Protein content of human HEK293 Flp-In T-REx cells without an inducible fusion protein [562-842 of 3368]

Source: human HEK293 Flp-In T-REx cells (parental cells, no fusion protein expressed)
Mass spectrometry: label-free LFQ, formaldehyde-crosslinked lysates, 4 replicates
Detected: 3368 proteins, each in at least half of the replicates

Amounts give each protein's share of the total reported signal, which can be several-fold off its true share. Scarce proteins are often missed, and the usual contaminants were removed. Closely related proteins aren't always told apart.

| Gene | Description | Abundance (%) |
| --- | --- | --- |
| SRSF2/SRSF8 | Serine/arginine-rich splicing factor 2 | 0.032 |
| TRMT10C | tRNA methyltransferase 10 homolog C | 0.032 |
| GFM1 | Elongation factor G, mitochondrial | 0.032 |
| MRPL37 | Large ribosomal subunit protein mL37 | 0.032 |
| FDFT1 | Squalene synthase | 0.031 |
| PABPC4 | Polyadenylate-binding protein 4 | 0.031 |
| STT3A | Dolichyl-diphosphooligosaccharide--protein glycosyltransferase subunit STT3A | 0.031 |
| PSMD12 | 26S proteasome non-ATPase regulatory subunit 12 | 0.031 |
| GLS | Glutaminase kidney isoform, mitochondrial | 0.031 |
| UBE2M | NEDD8-conjugating enzyme Ubc12 | 0.031 |
| SMC4 | Structural maintenance of chromosomes protein 4 | 0.031 |
| PRMT5 | Protein arginine N-methyltransferase 5 | 0.031 |
| FARSA | Phenylalanine--tRNA ligase alpha subunit | 0.031 |
| MYH10 | Myosin-10 | 0.031 |
| ADSS2 | Adenylosuccinate synthetase isozyme 2 | 0.031 |
| TALDO1 | Transaldolase | 0.03 |
| SRP72 | Signal recognition particle subunit SRP72 | 0.03 |
| IDH2 | Isocitrate dehydrogenase [NADP], mitochondrial | 0.03 |
| CLPTM1 | Putative lipid scramblase CLPTM1 | 0.03 |
| PSMD13 | 26S proteasome non-ATPase regulatory subunit 13 | 0.03 |
| EPB41L3 | Band 4.1-like protein 3 | 0.03 |
| ERO1A | ERO1-like protein alpha | 0.03 |
| SMC2 | Structural maintenance of chromosomes protein 2 | 0.03 |
| CKAP5 | Cytoskeleton-associated protein 5 | 0.03 |
| SRM | Spermidine synthase | 0.03 |
| PPP2R2A | Serine/threonine-protein phosphatase 2A 55 kDa regulatory subunit B alpha isoform | 0.03 |
| BCAT2 | Branched-chain-amino-acid aminotransferase, mitochondrial | 0.03 |
| DNM1L | Dynamin-1-like protein | 0.029 |
| SARS1 | Serine--tRNA ligase, cytoplasmic | 0.029 |
| TTLL12 | Tubulin--tyrosine ligase-like protein 12 | 0.029 |
| HDLBP | Vigilin | 0.029 |
| FAM3C | Protein FAM3C | 0.029 |
| GARS1 | Glycine--tRNA ligase | 0.029 |
| PTCD3 | Small ribosomal subunit protein mS39 | 0.029 |
| NDUFV1 | NADH dehydrogenase [ubiquinone] flavoprotein 1, mitochondrial | 0.029 |
| KIFC1 | Kinesin-like protein KIFC1 | 0.029 |
| TMED9 | Transmembrane emp24 domain-containing protein 9 | 0.029 |
| NAMPT | Nicotinamide phosphoribosyltransferase | 0.029 |
| SSR4 | Translocon-associated protein subunit delta | 0.029 |
| SRPRB | Signal recognition particle receptor subunit beta | 0.029 |
| EIF2S1 | Eukaryotic translation initiation factor 2 subunit 1 | 0.029 |
| COX5B | Cytochrome c oxidase subunit 5B, mitochondrial | 0.029 |
| SRPRA | Signal recognition particle receptor subunit alpha | 0.029 |
| PSME3 | Proteasome activator complex subunit 3 | 0.029 |
| ACADVL | Very long-chain specific acyl-CoA dehydrogenase, mitochondrial | 0.029 |
| MRPL13 | Large ribosomal subunit protein uL13m | 0.028 |
| RTCB | RNA-splicing ligase RtcB homolog | 0.028 |
| EIF3G | Eukaryotic translation initiation factor 3 subunit G | 0.028 |
| RAC1/RAC2 | Ras-related C3 botulinum toxin substrate 1 | 0.028 |
| H4C1 | Histone H4 | 0.028 |
| PTBP1 | Polypyrimidine tract-binding protein 1 | 0.028 |
| DCTN1 | Dynactin subunit 1 | 0.028 |
| CHORDC1 | Cysteine and histidine-rich domain-containing protein 1 | 0.028 |
| COQ8A | Atypical kinase COQ8A, mitochondrial | 0.028 |
| FHL1 | Four and a half LIM domains protein 1 | 0.028 |
| AARS2 | Alanine--tRNA ligase, mitochondrial | 0.028 |
| UGGT1 | UDP-glucose:glycoprotein glucosyltransferase 1 | 0.028 |
| CPOX | Oxygen-dependent coproporphyrinogen-III oxidase, mitochondrial | 0.028 |
| DDX46 | Probable ATP-dependent RNA helicase DDX46 | 0.028 |
| TXLNA | Alpha-taxilin | 0.028 |
| ATP6V1A | V-type proton ATPase catalytic subunit A | 0.028 |
| MIA3 | Transport and Golgi organization protein 1 homolog | 0.028 |
| PSMB6 | Proteasome subunit beta type-6 | 0.028 |
| NUP155 | Nuclear pore complex protein Nup155 | 0.027 |
| QARS1 | Glutamine--tRNA ligase | 0.027 |
| GNB1 | Guanine nucleotide-binding protein G(I)/G(S)/G(T) subunit beta-1 | 0.027 |
| FKBP3 | Peptidyl-prolyl cis-trans isomerase FKBP3 | 0.027 |
| HNRNPA2B1 | Heterogeneous nuclear ribonucleoproteins A2/B1 | 0.027 |
| NDUFA8 | NADH dehydrogenase [ubiquinone] 1 alpha subcomplex subunit 8 | 0.027 |
| COX6C | Cytochrome c oxidase subunit 6C | 0.027 |
| LGALS3BP | Galectin-3-binding protein | 0.027 |
| CAT | Catalase | 0.027 |
| AP1B1 | AP-1 complex subunit beta-1 | 0.027 |
| TMEM43 | Transmembrane protein 43 | 0.027 |
| IPO7 | Importin-7 | 0.027 |
| DDX6 | Probable ATP-dependent RNA helicase DDX6 | 0.027 |
| COPG1 | Coatomer subunit gamma-1 | 0.027 |
| DCTN2 | Dynactin subunit 2 | 0.027 |
| TM9SF2 | Transmembrane 9 superfamily member 2 | 0.027 |
| SUPT5H | Transcription elongation factor SPT5 | 0.027 |
| REEP5 | Receptor expression-enhancing protein 5 | 0.027 |
| ACAT2 | Acetyl-CoA acetyltransferase, cytosolic | 0.026 |
| PRRC2C | Protein PRRC2C | 0.026 |
| RPL38 | Large ribosomal subunit protein eL38 | 0.026 |
| RPL29 | Large ribosomal subunit protein eL29 | 0.026 |
| KARS1 | Lysine--tRNA ligase | 0.026 |
| UBQLN1 | Ubiquilin-1 | 0.026 |
| GALNT2 | Polypeptide N-acetylgalactosaminyltransferase 2 | 0.026 |
| IDH3G | Isocitrate dehydrogenase [NAD] subunit gamma, mitochondrial | 0.026 |
| USP5 | Ubiquitin carboxyl-terminal hydrolase 5 | 0.026 |
| TACO1 | Translational activator of cytochrome c oxidase 1 | 0.026 |
| SCFD1 | Sec1 family domain-containing protein 1 | 0.026 |
| SEPTIN2 | Septin-2 | 0.026 |
| MAPRE1 | Microtubule-associated protein RP/EB family member 1 | 0.026 |
| SRP68 | Signal recognition particle subunit SRP68 | 0.026 |
| PDLIM1 | PDZ and LIM domain protein 1 | 0.026 |
| TOR1AIP2 | Torsin-1A-interacting protein 2 | 0.026 |
| ALYREF | THO complex subunit 4 | 0.026 |
| RPA1 | Replication protein A 70 kDa DNA-binding subunit | 0.026 |
| PITPNB | Phosphatidylinositol transfer protein beta isoform | 0.026 |
| RPL37A | Large ribosomal subunit protein eL43 | 0.026 |
| SAE1 | SUMO-activating enzyme subunit 1 | 0.026 |
| PTCD1 | Pentatricopeptide repeat-containing protein 1, mitochondrial | 0.026 |
| TNPO1 | Transportin-1 | 0.026 |
| CDC37 | Hsp90 co-chaperone Cdc37 | 0.026 |
| ALDH4A1 | Delta-1-pyrroline-5-carboxylate dehydrogenase, mitochondrial | 0.026 |
| EIF2S2 | Eukaryotic translation initiation factor 2 subunit 2 | 0.025 |
| HSPA4L | Heat shock 70 kDa protein 4L | 0.025 |
| CYB5B | Cytochrome b5 type B | 0.025 |
| CTTN | Src substrate cortactin | 0.025 |
| SNX2 | Sorting nexin-2 | 0.025 |
| ZMPSTE24 | CAAX prenyl protease 1 homolog | 0.025 |
| PCYOX1 | Prenylcysteine oxidase 1 | 0.025 |
| EPPK1 | Epiplakin | 0.025 |
| MTHFD2 | Bifunctional methylenetetrahydrofolate dehydrogenase/cyclohydrolase, mitochondrial | 0.025 |
| LAMC1 | Laminin subunit gamma-1 | 0.025 |
| EIF4A3 | Eukaryotic initiation factor 4A-III | 0.025 |
| AASS | Alpha-aminoadipic semialdehyde synthase, mitochondrial | 0.025 |
| ARF4 | ADP-ribosylation factor 4 | 0.025 |
| NDRG1 | Protein NDRG1 | 0.025 |
| DHX30 | ATP-dependent RNA helicase DHX30 | 0.025 |
| COA6 | Cytochrome c oxidase assembly factor 6 homolog | 0.025 |
| ELAC2 | Zinc phosphodiesterase ELAC protein 2 | 0.025 |
| PPA2 | Inorganic pyrophosphatase 2, mitochondrial | 0.025 |
| WDR1 | WD repeat-containing protein 1 | 0.025 |
| YME1L1 | ATP-dependent zinc metalloprotease YME1L1 | 0.025 |
| PIN1 | Peptidyl-prolyl cis-trans isomerase NIMA-interacting 1 | 0.025 |
| RNH1 | Ribonuclease inhibitor | 0.025 |
| GEMIN5 | Gem-associated protein 5 | 0.025 |
| ALDOC | Fructose-bisphosphate aldolase C | 0.025 |
| SEC31A | Protein transport protein Sec31A | 0.024 |
| FAF2 | FAS-associated factor 2 | 0.024 |
| DHCR24 | Delta(24)-sterol reductase | 0.024 |
| APRT | Adenine phosphoribosyltransferase | 0.024 |
| HDHD5 | Haloacid dehalogenase-like hydrolase domain-containing 5 | 0.024 |
| DYNC1LI1 | Cytoplasmic dynein 1 light intermediate chain 1 | 0.024 |
| UBE2N/UBE2NL | Ubiquitin-conjugating enzyme E2 N | 0.024 |
| TARS2 | Threonine--tRNA ligase, mitochondrial | 0.024 |
| TM9SF3 | Transmembrane 9 superfamily member 3 | 0.024 |
| RPS21 | Small ribosomal subunit protein eS21 | 0.024 |
| XPO5 | Exportin-5 | 0.024 |
| SMC3 | Structural maintenance of chromosomes protein 3 | 0.024 |
| MRPS22 | Small ribosomal subunit protein mS22 | 0.024 |
| PNP | Purine nucleoside phosphorylase | 0.024 |
| SLC12A2 | Solute carrier family 12 member 2 | 0.024 |
| EIF3K | Eukaryotic translation initiation factor 3 subunit K | 0.024 |
| CSK | Tyrosine-protein kinase CSK | 0.024 |
| IGF2BP1 | Insulin-like growth factor 2 mRNA-binding protein 1 | 0.024 |
| LARP1 | La-related protein 1 | 0.024 |
| RAB1B | Ras-related protein Rab-1B | 0.024 |
| FKBP1A | Peptidyl-prolyl cis-trans isomerase FKBP1A | 0.024 |
| G3BP1 | Ras GTPase-activating protein-binding protein 1 | 0.024 |
| MRPS27 | Small ribosomal subunit protein mS27 | 0.024 |
| ALDH3A2 | Aldehyde dehydrogenase family 3 member A2 | 0.023 |
| RPS24 | Small ribosomal subunit protein eS24 | 0.023 |
| LUC7L2 | Putative RNA-binding protein Luc7-like 2 | 0.023 |
| CLPB | Mitochondrial disaggregase | 0.023 |
| TIMM8A | Mitochondrial import inner membrane translocase subunit Tim8 A | 0.023 |
| CARS2 | Probable cysteine--tRNA ligase, mitochondrial | 0.023 |
| NSDHL | Sterol-4-alpha-carboxylate 3-dehydrogenase, decarboxylating | 0.023 |
| MT-CO2 | Cytochrome c oxidase subunit 2 | 0.023 |
| ACTR3 | Actin-related protein 3 | 0.023 |
| SEC23B | Protein transport protein Sec23B | 0.023 |
| EIF4B | Eukaryotic translation initiation factor 4B | 0.023 |
| BTF3 | Transcription factor BTF3 | 0.023 |
| TIMM13 | Mitochondrial import inner membrane translocase subunit Tim13 | 0.023 |
| SF3A3 | Splicing factor 3A subunit 3 | 0.023 |
| NUDT5 | ADP-sugar pyrophosphatase | 0.023 |
| CDC42 | Cell division control protein 42 homolog | 0.023 |
| MRPS34 | Small ribosomal subunit protein mS34 | 0.023 |
| USP9X | Ubiquitin carboxyl-terminal hydrolase 9X | 0.023 |
| SNU13 | NHP2-like protein 1 | 0.022 |
| PFKL | ATP-dependent 6-phosphofructokinase, liver type | 0.022 |
| NUCB1 | Nucleobindin-1 | 0.022 |
| SSRP1 | FACT complex subunit SSRP1 | 0.022 |
| SF3B2 | Splicing factor 3B subunit 2 | 0.022 |
| LAMB1 | Laminin subunit beta-1 | 0.022 |
| SPTBN1 | Spectrin beta chain, non-erythrocytic 1 | 0.022 |
| ALDH5A1 | Succinate-semialdehyde dehydrogenase, mitochondrial | 0.022 |
| JPT2 | Jupiter microtubule associated homolog 2 | 0.022 |
| SFPQ | Splicing factor, proline- and glutamine-rich | 0.022 |
| CPT2 | Carnitine O-palmitoyltransferase 2, mitochondrial | 0.022 |
| PYGL | Glycogen phosphorylase, liver form | 0.022 |
| GOT1 | Aspartate aminotransferase, cytoplasmic | 0.022 |
| GLOD4 | Glyoxalase domain-containing protein 4 | 0.022 |
| HARS1 | Histidine--tRNA ligase, cytoplasmic | 0.022 |
| RBBP4 | Histone-binding protein RBBP4 | 0.022 |
| SRSF1 | Serine/arginine-rich splicing factor 1 | 0.022 |
| PSMD7 | 26S proteasome non-ATPase regulatory subunit 7 | 0.022 |
| ACBD3 | Golgi resident protein GCP60 | 0.022 |
| PLOD1 | Procollagen-lysine,2-oxoglutarate 5-dioxygenase 1 | 0.022 |
| PLD3 | 5'-3' exonuclease PLD3 | 0.022 |
| CDV3 | Protein CDV3 homolog | 0.022 |
| NDUFA9 | NADH dehydrogenase [ubiquinone] 1 alpha subcomplex subunit 9, mitochondrial | 0.022 |
| ABCF1 | ATP-binding cassette sub-family F member 1 | 0.022 |
| STX7 | Syntaxin-7 | 0.022 |
| PGRMC2 | Membrane-associated progesterone receptor component 2 | 0.022 |
| VWA8 | von Willebrand factor A domain-containing protein 8 | 0.021 |
| SAR1A | Small COPII coat GTPase SAR1A | 0.021 |
| ACOT7 | Cytosolic acyl coenzyme A thioester hydrolase | 0.021 |
| COX5A | Cytochrome c oxidase subunit 5A, mitochondrial | 0.021 |
| ACAD9 | Complex I assembly factor ACAD9, mitochondrial | 0.021 |
| P4HA1 | Prolyl 4-hydroxylase subunit alpha-1 | 0.021 |
| RPS26/RPS26P11 | Small ribosomal subunit protein eS26 | 0.021 |
| TXNDC12 | Thioredoxin domain-containing protein 12 | 0.021 |
| HNRNPL | Heterogeneous nuclear ribonucleoprotein L | 0.021 |
| MYDGF | Myeloid-derived growth factor | 0.021 |
| EZR | Ezrin | 0.021 |
| COA3 | Cytochrome c oxidase assembly factor 3 homolog, mitochondrial | 0.021 |
| CRYZ | Quinone oxidoreductase | 0.021 |
| CNP | 2',3'-cyclic-nucleotide 3'-phosphodiesterase | 0.021 |
| DNAJB11 | DnaJ homolog subfamily B member 11 | 0.021 |
| COLGALT1 | Procollagen galactosyltransferase 1 | 0.021 |
| PUF60 | Poly(U)-binding-splicing factor PUF60 | 0.021 |
| PPT1 | Palmitoyl-protein thioesterase 1 | 0.021 |
| AP3D1 | AP-3 complex subunit delta-1 | 0.021 |
| SCO1 | Protein SCO1 homolog, mitochondrial | 0.021 |
| HINT1 | Adenosine 5'-monophosphoramidase HINT1 | 0.021 |
| B2M | Beta-2-microglobulin | 0.021 |
| PSMD8 | 26S proteasome non-ATPase regulatory subunit 8 | 0.021 |
| ANKLE2 | Ankyrin repeat and LEM domain-containing protein 2 | 0.021 |
| STX12 | Syntaxin-12 | 0.02 |
| FUS | RNA-binding protein FUS | 0.02 |
| DHX15 | ATP-dependent RNA helicase DHX15 | 0.02 |
| TCOF1 | Treacle protein | 0.02 |
| CSNK2A1/CSNK2A3 | Casein kinase II subunit alpha | 0.02 |
| DEK | Protein DEK | 0.02 |
| NAPA | Alpha-soluble NSF attachment protein | 0.02 |
| OLA1 | Obg-like ATPase 1 | 0.02 |
| MRPL39 | Large ribosomal subunit protein mL39 | 0.02 |
| KTN1 | Kinectin | 0.02 |
| NDUFA10 | NADH dehydrogenase [ubiquinone] 1 alpha subcomplex subunit 10, mitochondrial | 0.02 |
| BOLA2 | BolA-like protein 2 | 0.02 |
| UBE2L3/UBE2L5 | Ubiquitin-conjugating enzyme E2 L3 | 0.02 |
| GRB2 | Growth factor receptor-bound protein 2 | 0.02 |
| PPM1G | Protein phosphatase 1G | 0.02 |
| TOMM22 | Mitochondrial import receptor subunit TOM22 homolog | 0.02 |
| AK4 | Adenylate kinase 4, mitochondrial | 0.02 |
| EIF5B | Eukaryotic translation initiation factor 5B | 0.02 |
| MRPS9 | Small ribosomal subunit protein uS9m | 0.02 |
| SEC61B | Protein transport protein Sec61 subunit beta | 0.02 |
| MAPK1 | Mitogen-activated protein kinase 1 | 0.02 |
| MESD | LRP chaperone MESD | 0.02 |
| VIM | Vimentin | 0.02 |
| NDUFB10 | NADH dehydrogenase [ubiquinone] 1 beta subcomplex subunit 10 | 0.02 |
| PSMB2 | Proteasome subunit beta type-2 | 0.02 |
| HMOX2 | Heme oxygenase 2 | 0.02 |
| DYNLRB1 | Dynein light chain roadblock-type 1 | 0.02 |
| MRPS31 | Small ribosomal subunit protein mS31 | 0.02 |
| ARF1/ARF3 | ADP-ribosylation factor 1 | 0.02 |
| MBLAC2 | Acyl-coenzyme A thioesterase MBLAC2 | 0.02 |
| AHSA1 | Activator of 90 kDa heat shock protein ATPase homolog 1 | 0.02 |
| LCP1 | Plastin-2 | 0.02 |
| MSH6 | DNA mismatch repair protein Msh6 | 0.019 |
| SCAMP1 | Secretory carrier-associated membrane protein 1 | 0.019 |
| SRP54 | Signal recognition particle subunit SRP54 | 0.019 |
| HSDL2 | Hydroxysteroid dehydrogenase-like protein 2 | 0.019 |
| DPYSL3 | Dihydropyrimidinase-related protein 3 | 0.019 |
| ACSL4 | Long-chain-fatty-acid--CoA ligase 4 | 0.019 |
| FAM162A | Protein FAM162A | 0.019 |
| MRPL45 | Large ribosomal subunit protein mL45 | 0.019 |
| PSMA2 | Proteasome subunit alpha type-2 | 0.019 |
| ILVBL | 2-hydroxyacyl-CoA lyase 2 | 0.019 |
| DAP3 | Small ribosomal subunit protein mS29 | 0.019 |
| UBE2I | SUMO-conjugating enzyme UBC9 | 0.019 |
| HMGB3 | High mobility group protein B3 | 0.019 |
| GDI1 | Rab GDP dissociation inhibitor alpha | 0.019 |
| VAMP3 | Vesicle-associated membrane protein 3 | 0.019 |
| ADSL | Adenylosuccinate lyase | 0.019 |
| BZW1 | eIF5-mimic protein 2 | 0.019 |
| LRRC47 | Leucine-rich repeat-containing protein 47 | 0.019 |
| IDE | Insulin-degrading enzyme | 0.019 |
| TXNDC17 | Thioredoxin domain-containing protein 17 | 0.019 |
| MRPS7 | Small ribosomal subunit protein uS7m | 0.019 |
| PDAP1 | 28 kDa heat- and acid-stable phosphoprotein | 0.019 |
| EIF4G2 | Eukaryotic translation initiation factor 4 gamma 2 | 0.019 |
| ATP6V1B2 | V-type proton ATPase subunit B, brain isoform | 0.019 |
| G6PD | Glucose-6-phosphate 1-dehydrogenase | 0.019 |
| AP3B1 | AP-3 complex subunit beta-1 | 0.019 |
| MYL6 | Myosin light polypeptide 6 | 0.019 |
| CTSB | Cathepsin B | 0.019 |